**Metabolites in conditioned medium of human induced neural stem cells from control donors (positive ion mode)**

Induced neural stem cells were made directly from skin fibroblasts of age-matched control donors. They were cultured for 24 hours in a defined neural medium in which all glucose was 13C-labelled. The conditioned medium was profiled by reversed-phase LC-MS in positive ion mode.

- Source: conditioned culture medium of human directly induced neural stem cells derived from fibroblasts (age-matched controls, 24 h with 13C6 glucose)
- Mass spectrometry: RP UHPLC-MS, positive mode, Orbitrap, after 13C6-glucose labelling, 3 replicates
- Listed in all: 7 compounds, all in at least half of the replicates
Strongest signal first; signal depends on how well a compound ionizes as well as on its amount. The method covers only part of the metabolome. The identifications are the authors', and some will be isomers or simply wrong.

- Alanine
- CAR 4:0
- dAMP
- CAR 2:0
- Spermine
- Glucose 6-phosphate
- Glucosamine

Alanine leads the list; cultured cells commonly release it, making it from glucose-derived pyruvate by transamination. Short-chain acylcarnitines such as acetylcarnitine and butyrylcarnitine are also present, as is the polyamine spermine.